## Bos taurus IDUA – Alpha-L-iduronidase

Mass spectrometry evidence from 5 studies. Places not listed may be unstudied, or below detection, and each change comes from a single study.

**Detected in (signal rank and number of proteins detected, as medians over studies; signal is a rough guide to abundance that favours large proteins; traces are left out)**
granulosa cells [no. 1600 of 4100 (1 study)]
embryo [no. 1100 of 1700 (1 study)]
endometrial epithelial cells [no. 1200 of 1700 (1 study)]
anterior pituitary [no. 1800 of 3800 (1 study)]

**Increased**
blastocyst vs 8-12 cell stage — pools of 4 in vivo-developed embryos from Holstein donor cows — 4.5-fold (n=4)
conventional differentiation medium vs undifferentiated myoblasts in myoblast medium — primary bovine myoblast lines derived from skeletal muscle and expanded in culture — 1.8-fold (n=2)